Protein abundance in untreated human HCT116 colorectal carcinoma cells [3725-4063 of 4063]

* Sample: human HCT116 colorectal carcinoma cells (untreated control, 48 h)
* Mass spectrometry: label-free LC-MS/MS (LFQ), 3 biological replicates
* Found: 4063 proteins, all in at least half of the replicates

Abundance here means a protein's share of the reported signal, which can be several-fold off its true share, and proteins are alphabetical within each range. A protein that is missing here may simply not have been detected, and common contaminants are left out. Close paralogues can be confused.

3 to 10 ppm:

* AARS2
* ABT1
* ACTR5
* AFTPH
* AHCYL2
* AKAP1
* ALAD
* ALAS1
* ANAPC16
* APOOL
* ARAP1
* ARFGEF1
* ARL2
* ASPSCR1
* ATP1A3
* AURKA
* AVEN
* BCAM
* BCKDHA
* BCKDK
* BCL2L1
* BCS1L
* BNIP1
* BPHL
* C2orf49
* CAAP1
* CACUL1
* CAMK1
* CAMLG
* CAMSAP2
* CASP6
* CD276
* CD320
* CD63
* CDC20
* CDC23
* CDCA2
* CDK5RAP1
* CDK6
* CDKAL1
* CEP85
* CERT1
* CGN
* CHMP3
* CHMP6
* CIZ1
* CKAP2
* CLP1
* CLU
* CNOT3
* COG6
* COMMD1
* COMMD10
* CPPED1
* CRADD
* CSPG4
* CST3
* CTSC
* CTTNBP2NL
* CXXC1
* DCTN5
* DDX49
* DERL1
* DHRS1
* DHX32
* DMAC2
* DNAJC19
* DOCK5
* DPY19L1
* DSCC1
* DUS2
* DUSP11
* EAPP
* EED
* EIPR1
* ELMO3
* EMC4
* ENDOG
* ERF
* ESPN
* ESS2
* EXOG
* FAM169A
* FAM83H
* FARP1
* FER
* FHIP2A
* FIBP
* FSD1
* FTL
* GFM2
* GINS1
* GIT2
* GM2A
* GOLPH3L
* GPATCH8
* GPC4
* GTF2H2C
* GUSB
* 40S ribosomal protein S15a (H3BN98)
* HAUS4
* HDHD2
* HOMER3
* IFI35
* IFT27
* INTS11
* INTS5
* ISCA2
* ITSN2
* KANK2
* KCTD5
* KIF3B
* KIN
* L3MBTL3
* LAMTOR2
* LDLR
* LSS
* LYZ
* MAN2B1
* MAP3K7
* MAPRE3
* MARK2
* MBLAC2
* MEA1
* MED22
* MELTF
* MLKL
* MOCS2
* MORF4L2
* MPDU1
* MPZL1
* MRPL22
* MRPL33
* MRPL51
* MRPS18C
* MT-ND1
* MTMR14
* NAT1
* NBAS
* NCDN
* NCKIPSD
* NCS1
* NDE1
* NDUFAF7
* NECAP1
* NME3
* NUDT12
* NUDT16
* OCRL
* OPTN
* OTUD7B
* PANX1
* PARD6B
* PATJ
* PAXBP1
* PBXIP1
* PCCB
* PCF11
* PDCL
* PI4KA
* PIGK
* PINX1
* PISD
* PLIN2
* PMF1
* POLR1E
* POLR2F
* POLR3D
* PPIC
* PPIP5K2
* PRKAG1
* PRKAR2B
* PROM1
* PSMG4
* PTPMT1
* PTPRF
* PYCR3
* RAB2B
* RAB3A
* RANBP6
* RAVER2
* RBM45
* RBMS2
* RETREG3
* RMND5A
* RNF31
* RNF7
* RPAIN
* RRAGA/RRAGB
* RRM2B
* RSRC2
* RWDD4
* SDHAF2
* SELENOI
* SETD1A
* SIRT3
* SKIC2
* SLC25A12
* SLC27A2
* SLC39A10
* SMAD1
* SMPDL3B
* SNX18
* SNX8
* SOX9/SOX8
* SPAG5
* SPTY2D1
* SSR3
* STAM2
* STX6
* TACC2
* TAF1L/TAF1
* TAF6L
* TAGLN
* TBCEL
* TCAF1
* THADA
* THG1L
* TIPIN
* TLE3
* TMBIM6
* TMEM126A
* TMX4
* TRABD
* TSEN15
* TSSC4
* TTF2
* TXNDC15
* UNG
* UNK
* URB2
* USP36
* UTP25
* VGF
* VIPAS39
* VPS36
* VPS39
* VPS53
* WASHC4
* WDR70
* WFS1
* XPO4
* YIF1B
* ZFAND5
* ZGPAT
* ZMAT2
* ZNF143
* ZWILCH

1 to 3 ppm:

* ABHD12
* AFDN
* AGFG2
* ALKBH4
* AMFR
* AP1S3
* AP2S1
* ARHGEF11
* BAG4
* BLOC1S2
* BMP2K
* C19orf25
* C1orf50
* CDCA3
* CDCA5
* CHEK1
* COPRS
* COPS9
* COQ3
* COX11
* DEGS1
* DNAJB6
* DNAJC21
* DUSP9
* EDRF1
* ELF1
* ELOVL7
* ELP5
* EP400
* EPHA1
* FDX2
* FOXJ3
* FSAF1
* GNAQ
* GNE
* GNG7
* HAX1
* HELZ
* HPS6
* IBA57
* INTS2
* ISG20L2
* KATNA1
* LPCAT2
* MAPK12
* MED21
* MED23
* MMAB
* MTO1
* N4BP1
* NANP
* NAT14
* NISCH
* NMNAT1
* NOTCH2
* NPEPL1
* P3H3
* PARS2
* PCYOX1
* PGPEP1
* PIK3R1
* PLCG2
* PLEK2
* PNKD
* PPIL2
* PRKCA
* RELCH
* RELL1
* RIPOR1
* RNF213
* RPL37
* RPP14
* SEPTIN3
* SLC44A1
* SMTN
* SPAG1
* SPATA20
* STOM
* TBC1D24
* THNSL1
* TRAPPC6B
* TUSC2
* UAP1L1
* UBAC1
* UBE3C
* UGT8
* UNC93B1
* WDR73
* ZCRB1
* ZFP36L1

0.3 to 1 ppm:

* NES